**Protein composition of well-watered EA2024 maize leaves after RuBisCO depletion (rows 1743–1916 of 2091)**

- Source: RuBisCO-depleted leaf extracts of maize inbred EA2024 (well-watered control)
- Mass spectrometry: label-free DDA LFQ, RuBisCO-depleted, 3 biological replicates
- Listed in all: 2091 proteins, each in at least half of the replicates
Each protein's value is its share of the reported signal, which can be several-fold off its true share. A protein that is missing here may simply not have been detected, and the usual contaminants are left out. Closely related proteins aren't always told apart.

ABC2 homolog 13 (ZEAMMB73_Zm00001d019217) [A0A1D6HW78]: 20 ppm, detected in 2 of 3; Farnesylcysteine lyase (A0A1D6JJ37): 20 ppm; Glycosyl hydrolase superfamily protein (ZEAMMB73_Zm00001d004768) [A0A1D6EHE0]: 20 ppm; GDSL esterase/lipase (LOC100192079) [B4FB92]: 20 ppm; Monothiol glutaredoxin-S15 mitochondrial (ZEAMMB73_Zm00001d008736) [K7UQQ8]: 20 ppm, detected in 2 of 3; Glycosyl hydrolase family 31 protein (A0A1D6LPR2): 20 ppm, detected in 2 of 3; NAD(P)-binding Rossmann-fold superfamily protein (A0A1D6MT58): 20 ppm; Histidinol-phosphate aminotransferase 2 chloroplastic (LOC100191987) [B4FAW7]: 20 ppm; Inositol-1-monophosphatase (ZEAMMB73_Zm00001d033110) [A0A1D6KWE2]: 20 ppm; Neutral/alkaline non-lysosomal ceramidase (A0A096T3A1): 20 ppm, detected in 2 of 3; Protein decapping 5 (K7UXV6): 20 ppm, detected in 2 of 3; Major pollen allergen Car b 1 isoforms 1A and 1B (LOC100280979) [B6SQM0]: 20 ppm; Glutathione S-transferase GSTU6 (ZEAMMB73_Zm00001d043795) [A0A1D6NEY9]: 20 ppm, detected in 2 of 3; SAP-like protein BP-73 (ZEAMMB73_Zm00001d018432) [A0A1D6HNW7]: 20 ppm; Hexosyltransferase (gols3) [Q7XYY1]: 20 ppm; GrpE protein homolog (ZEAMMB73_Zm00001d003663) [A0A1D6EAQ0]: 19 ppm; Urease accessory protein G (LOC100217046) [B6STQ5]: 19 ppm; AP-2 complex subunit alpha (A0A1D6PLA7): 19 ppm; Opaque endosperm7 (ZEAMMB73_Zm00001d026649) [A0A1D6JIH7]: 19 ppm; Protein MODIFIER OF SNC1 11 (A0A1D6JYN5): 19 ppm; Nascent polypeptide-associated complex subunit beta (LOC100282781) [B6TBD4]: 19 ppm; Cysteine sulfinate desulfinase/cysteine desulfurase and related enzymes (ZEAMMB73_Zm00001d044224) [A0A1D6NJT2]: 19 ppm; ADP-ribosylation factor-like A1C (A0A1D6PI59): 19 ppm, detected in 2 of 3; Glycosyltransferase (ZEAMMB73_Zm00001d048925) [K7TZ17]: 19 ppm; Tubulin-specific chaperone A (ZEAMMB73_Zm00001d018478) [A0A1D6HPC3]: 19 ppm, detected in 2 of 3; Hevamine-A (ZEAMMB73_Zm00001d042768) [A0A1D6N6L9]: 19 ppm.
Photosystem I assembly protein Ycf3 (ycf3) [P27324]: 19 ppm; Inactive protein FRIGIDA (A0A1D6LBZ9): 19 ppm, detected in 2 of 3; Proteasome subunit alpha type (LOC100282706) [B6TAJ3]: 19 ppm; Chitinase2 (ZEAMMB73_Zm00001d036370) [A0A1D6LMS5]: 19 ppm; Isochorismatase family protein rutB (ZEAMMB73_Zm00001d015986) [A0A1D6H4W4]: 19 ppm; DUF1995 domain-containing protein (ZEAMMB73_Zm00001d038606) [B6SZF2]: 19 ppm; Ycf3 intracting protein homolog1 (ZEAMMB73_Zm00001d043201) [A0A1D6N9I1]: 19 ppm; Uncharacterized protein (ZEAMMB73_Zm00001d050173) [A0A1D6Q078]: 19 ppm; Glutamyl-tRNA(Gln) amidotransferase subunit C, chloroplastic/mitochondrial (LOC100274537) [B4G1R9]: 18 ppm; Putative desiccation-related protein LEA14 (LOC100274480) [B4G1C1]: 18 ppm; Acidic endochitinase (ZEAMMB73_Zm00001d018966) [A0A1D6HTN9]: 18 ppm; ADP-ribosylation factor GTPase-activating protein AGD12 (A0A1D6H414): 18 ppm; Glutamate--tRNA ligase chloroplastic/mitochondrial (ZEAMMB73_Zm00001d053901) [A0A1D6QTB5]: 18 ppm; Thioredoxin superfamily protein (ZEAMMB73_Zm00001d028775) [A0A1D6JZL0]: 18 ppm, detected in 2 of 3; Glycosyltransferase (LOC100281070) [B6SRY5]: 18 ppm; L-ornithine N5-acetyltransferase NATA1 (LOC100193115) [B6SUK9]: 18 ppm, detected in 2 of 3; Hydroxyacylglutathione hydrolase 2 mitochondrial (B4FIU6): 18 ppm; Branched-chain-amino-acid aminotransferase (A0A1D6K835): 18 ppm; Beta-fructofuranosidase 1 (LOC542324) [B6T0A9]: 18 ppm, detected in 2 of 3; NAD(P)-binding Rossmann-fold superfamily protein (ZEAMMB73_Zm00001d040953) [A0A1D6MTK5]: 18 ppm; Dicarboxylic acid transporter1 (LOC541643) [C0PHG6]: 18 ppm; SWIB complex BAF60b domain-containing protein (A0A1D6DUN4): 18 ppm; Proteasome subunit alpha type (B4FDY6): 18 ppm; Mannitol dehydrogenase (LOC100216819) [B4FJW4]: 18 ppm; (+)-neomenthol dehydrogenase (ZEAMMB73_Zm00001d002848) [B4FLT6]: 18 ppm; Glucan endo-1,3-beta-glucosidase 7 (ZEAMMB73_Zm00001d013390) [A0A1D6GIR2]: 18 ppm.
Diphosphomevalonate decarboxylase (A0A1D6HN92): 18 ppm, detected in 2 of 3; Ubiquitin carrier protein 7 (ubc7) [O22656]: 18 ppm; VHS domain-containing protein (A0A1D6MF07): 18 ppm; Xylulose kinase-2 (ZEAMMB73_Zm00001d006929) [C0P9V5]: 18 ppm; Ankyrin-1 (LOC100280256) [K7VIL9]: 18 ppm; Peroxisomal (S)-2-hydroxy-acid oxidase GLO1 (ZEAMMB73_Zm00001d002261) [A0A1D6DYU7]: 17 ppm; Phosphotransferase (A0A1D6MHS4): 17 ppm; Ubiquitin domain-containing protein DSK2b (A0A1D6K7S4): 17 ppm, detected in 2 of 3; Eukaryotic translation initiation factor 3 subunit D (B4FWK0): 17 ppm, detected in 2 of 3; Glutathione S-transferase T1 (LOC100285763) [B6U9D5]: 17 ppm; Calmodulin protein 2, touch-induced (ZEAMMB73_Zm00001d008573) [K7UU06]: 17 ppm, detected in 2 of 3; Vacuolar protein sorting-associated protein 2 homolog 1 (ZEAMMB73_Zm00001d048616) [A0A1D6PN30]: 17 ppm; Zea CEFD homolog1 (ZEAMMB73_Zm00001d040555) [A0A1D6MRA8]: 17 ppm; Adenylate kinase 4 (LOC100194305) [B4FI76]: 17 ppm; Farnesyl diphosphate synthase3 (LOC100273420) [B4FVE3]: 17 ppm; Nicotianamine synthase 3 (ZmNAS3) [Q8LT22]: 17 ppm; Protein BOBBER 1 (LOC100273219) [B4FTP9]: 17 ppm, detected in 2 of 3; Ramosa 1 enhancer locus 2 (rel2) [E0XCP4]: 17 ppm; 50S ribosomal protein L28 chloroplastic (C0P656): 17 ppm, detected in 2 of 3; UBP1-associated protein 2A (A0A1D6DX18): 17 ppm; Ferredoxin-thioredoxin reductase, variable chain (ZEAMMB73_Zm00001d051238) [K7U2G5]: 17 ppm; Cysteine proteinase inhibitor (LOC732754) [B6UGN8]: 17 ppm; Anthranilate synthase homolog1 (A0A1D6E925): 17 ppm; Glucan endo-1,3-beta-glucosidase 6 (LOC100284665) [B6TW83]: 17 ppm; GNAT transcription factor (sgb101) [Q94F76]: 17 ppm; DNA topoisomerase 2 (A0A1D6MQM1): 17 ppm, detected in 2 of 3.
Nuclear pore complex protein NUP1 (ZEAMMB73_Zm00001d034371) [A0A1D6L6Z4]: 17 ppm; FKBP-type peptidyl-prolyl cis-trans isomerase (ZEAMMB73_Zm00001d047768) [A0A1D6PDB1]: 16 ppm, detected in 2 of 3; ABC transporter E family member 2 (A0A1D6K1W7): 16 ppm; 60S ribosomal protein L9-1 (ZEAMMB73_Zm00001d045577) [C4JBF5]: 16 ppm, detected in 2 of 3; Cysteine protease5 (LOC100283433) [B6TIC7]: 16 ppm, detected in 2 of 3; DUF538 family protein (ZEAMMB73_Zm00001d042388) [A0A1D6N3E7]: 16 ppm; Proteasome subunit beta type (ZEAMMB73_Zm00001d036756) [A0A1D6LQX4]: 16 ppm; Gibberellin receptor GID1L2 (B6TKC8): 16 ppm, detected in 2 of 3; Phospholipase A1-IIdelta (LOC103651272) [A0A1D6NE81]: 16 ppm; Pyridoxal phosphate homeostasis protein (B4FAQ2): 16 ppm; Putative oxidoreductase, aldo/keto reductase family protein (ZEAMMB73_Zm00001d023652) [K7TFA7]: 16 ppm; Uncharacterized protein (ZEAMMB73_Zm00001d024471) [B6TZV5]: 16 ppm, detected in 2 of 3; Cysteine synthase (LOC100502310) [B6UB52]: 16 ppm; 3-N-debenzoyl-2-deoxytaxol N-benzoyltransferase (ZEAMMB73_Zm00001d011349) [B6TQC0]: 16 ppm, detected in 2 of 3; GDSL esterase/lipase (ZEAMMB73_Zm00001d010451) [A0A1D6FR26]: 16 ppm; (+)-neomenthol dehydrogenase (ZEAMMB73_Zm00001d025924) [A0A1D6JAW2]: 16 ppm; Strictosidine synthase 3 (ZEAMMB73_Zm00001d020306) [A0A1D6I3E1]: 16 ppm, detected in 2 of 3; Putative carboxylesterase 2 (LOC100272258) [B4FMM1]: 16 ppm; Sorting nexin 1 (A0A1D6G7Z9): 16 ppm; Lipoxygenase (LOX5) [A1XCI0]: 16 ppm; Uncharacterized protein (LOC100501056) [C0PPJ0]: 16 ppm, detected in 2 of 3; Photosystem I assembly factor PSA3, chloroplastic (PSA3) [B4FSG1]: 16 ppm, detected in 2 of 3; Laccase (LOC103640860) [A0A1D6IUF2]: 16 ppm, detected in 2 of 3; Starch synthase, chloroplastic/amyloplastic (B8A2L4): 16 ppm; Phosphomethylpyrimidine kinase/thiamin-phosphate pyrophosphorylase (B6TMJ4): 16 ppm; Nudix hydrolase 14 chloroplastic (B4FYW7): 16 ppm.
Acylphosphatase (ZEAMMB73_Zm00001d045669) [A0A1D6NY72]: 15 ppm, detected in 2 of 3; Heterodimeric geranylgeranyl pyrophosphate synthase small subunit chloroplastic (K7U2X9): 15 ppm, detected in 2 of 3; Adenosine kinase 2 (ZEAMMB73_Zm00001d051157) [K7UH13]: 15 ppm; U6 snRNA-associated Sm-like protein LSm3 (LSM3) [B4FPJ2]: 15 ppm; Gibberellin receptor GID1L2 (ZEAMMB73_Zm00001d022327) [B6TKK2]: 15 ppm, detected in 2 of 3; Serine/threonine-protein kinase STN7 chloroplastic (ZEAMMB73_Zm00001d038894) [A0A1D6MBR0]: 15 ppm; Uncharacterized protein (ZEAMMB73_Zm00001d015992) [A0A1D6H4X4]: 15 ppm, detected in 2 of 3; Eukaryotic translation initiation factor 4G (A0A1D6EXV7): 15 ppm; RNA-binding protein CP33 chloroplastic (LOC100272318) [B4FMY7]: 15 ppm; O-methyltransferase ZRP4 (ZEAMMB73_Zm00001d038699) [A0A1D6M9X1]: 15 ppm, detected in 2 of 3; Osmotin-like protein OSM34 (LOC100273384) [B4FV56]: 15 ppm; Hypersensitive induced reaction3 (HIR3) [Q9M582]: 15 ppm; Putative acetyl-CoA acetyltransferase cytosolic 2 (ZEAMMB73_Zm00001d008432) [A0A1D6FCW7]: 15 ppm; Selenium binding (ZEAMMB73_Zm00001d023692) [K7TN39]: 15 ppm; Monocopper oxidase-like protein SKU5 (LOC100383470) [C0PG78]: 15 ppm; Phosphoglycerate mutase-like protein (A0A1D6J389): 15 ppm; Alpha-glucan water dikinase 1 chloroplastic (A0A1D6LTK6): 15 ppm, detected in 2 of 3; Riboflavin biosynthesis protein ribAB (ZEAMMB73_Zm00001d010535) [A0A1D6FRQ8]: 14 ppm, detected in 2 of 3; Pectinesterase (ZEAMMB73_Zm00001d042625) [A0A1D6N5J4]: 14 ppm; Nicotinate-nucleotide pyrophosphorylase [carboxylating] chloroplastic (ZEAMMB73_Zm00001d006311) [A0A1D6EUR3]: 14 ppm; Prohibitin1 (PHB1) [Q9M589]: 14 ppm; V-type proton ATPase catalytic subunit A (ZEAMMB73_Zm00001d015426) [A0A1D6H1R5]: 14 ppm, detected in 2 of 3; 26S protease regulatory subunit 6A homolog A (B4FBJ7): 14 ppm, detected in 2 of 3; S-adenosyl-L-methionine-dependent methyltransferase superfamily protein (ZEAMMB73_Zm00001d009084) [C0HDZ4]: 14 ppm; Chlorophyllase-1 (ZEAMMB73_Zm00001d031934) [C0PCY5]: 14 ppm, detected in 2 of 3; Evolutionarily conserved C-terminal region 10 (A0A1D6IYV6): 14 ppm.
Pyrroline-5-carboxylate reductase (A0A1D6N1H4): 14 ppm, detected in 2 of 3; O-methyltransferase ZRP4 (ZEAMMB73_Zm00001d004687) [A0A1D6EH08]: 14 ppm; Mitochondrial fission 1 protein (ZEAMMB73_Zm00001d009978) [K7VET8]: 14 ppm, detected in 2 of 3; Putative glycolipid transfer protein (GLTP) family protein (LOC100193642) [A0A096QUD1]: 14 ppm, detected in 2 of 3; ER6 protein (ZEAMMB73_Zm00001d038616) [A0A1D6M7K3]: 14 ppm; Cyanate hydratase (CYN) [B6TTW1]: 14 ppm; MGDG synthase type A (LOC100274282) [B4FBN5]: 14 ppm; Carboxypeptidase (B4G126): 14 ppm; Chaperone protein dnaJ 10 (A0A1D6KJ48): 14 ppm; V-type proton ATPase subunit D (ZEAMMB73_Zm00001d002105) [B4FVD6]: 14 ppm, detected in 2 of 3; Glutamyl-tRNA(Gln) amidotransferase subunit A, chloroplastic/mitochondrial (GATA) [B6U151]: 14 ppm; Ubiquitin-associated (UBA)/TS-N domain-containing protein (ZEAMMB73_Zm00001d016552) [A0A1D6H8V0]: 14 ppm, detected in 2 of 3; Eukaryotic translation initiation factor 2A (C0HE85): 14 ppm, detected in 2 of 3; Signal recognition particle subunit SRP72 (ZEAMMB73_Zm00001d042569) [A0A1D6N584]: 14 ppm; Polyadenylate-binding protein RBP45C (LOC100382091) [C0P488]: 14 ppm; Mannose-1-phosphate guanylyltransferase 1 (C4JAC1): 14 ppm, detected in 2 of 3; Nuclear transcription factor Y subunit B (NFY2) [P25209]: 14 ppm; Valine--tRNA ligase chloroplastic/mitochondrial 2 (A0A1D6F9U7): 14 ppm; Basic endochitinase B (ZEAMMB73_Zm00001d036366) [A0A1D6LMS1]: 13 ppm; Peroxidase (ZEAMMB73_Zm00001d045845) [K7V8K5]: 13 ppm; Aldose 1-epimerase (B4FMF7): 13 ppm, detected in 2 of 3; Fasciclin-like arabinogalactan protein 10 (ZEAMMB73_Zm00001d002607) [A0A1D6E267]: 13 ppm; Dihydrolipoyl dehydrogenase (C0PHH5): 13 ppm; ATP binding protein (ZEAMMB73_Zm00001d030223) [A0A1D6KB09]: 13 ppm; Outer envelope pore protein 37 chloroplastic (ZEAMMB73_Zm00001d041179) [A0A1D6MUR8]: 13 ppm; Large ribosomal subunit protein uL23cz/uL23cy (rpl23-A) [P09387]: 13 ppm, detected in 2 of 3.
Serine/threonine-protein phosphatase 5 (B6TKH0): 13 ppm, detected in 2 of 3; Evolutionarily conserved C-terminal region 2 (A0A1D6PK79): 13 ppm; mRNA-decapping enzyme-like protein (ZEAMMB73_Zm00001d023445) [B4FW43]: 13 ppm, detected in 2 of 3; Arginase 1 mitochondrial (ZEAMMB73_Zm00001d024908) [B4FTQ1]: 13 ppm; Purple acid phosphatase (C0HHY2): 13 ppm; Rhicadhesin receptor (ZEAMMB73_Zm00001d018954) [A0A1D6HTL7]: 13 ppm; Glycosyltransferase (LOC100279846) [A0A1D6MVN6]: 13 ppm; FPF1-like protein 1 (ZEAMMB73_Zm00001d025099) [A0A1D6J4Q0]: 13 ppm; Protein TOC75-3 chloroplastic (A0A1D6PDS1): 13 ppm; ATP-dependent Clp protease proteolytic subunit (CLPP4) [A0A1D6KA96]: 13 ppm; K(+) efflux antiporter 2 chloroplastic (A0A1D6DSW6): 13 ppm, detected in 2 of 3; Putative ARM repeat-containing protein containing family protein (ZEAMMB73_Zm00001d037214) [A0A1D6LVL4]: 13 ppm, detected in 2 of 3; 30S ribosomal protein 3 chloroplastic (B4FH16): 13 ppm; GTP-binding protein YPTM2 (YPTM2) [Q05737]: 13 ppm, detected in 2 of 3; Glucan endo-13-beta-glucosidase 7 (LOC100273173) [A0A1D6GKM3]: 12 ppm; Chaperone DnaJ-domain superfamily protein (LOC100217267) [B4FMA5]: 12 ppm; Dynamin-related protein 1A (ZEAMMB73_Zm00001d038955) [A0A1D6MC13]: 12 ppm; Aspartyl protease AED1 (LOC100273432) [B4FVI0]: 12 ppm.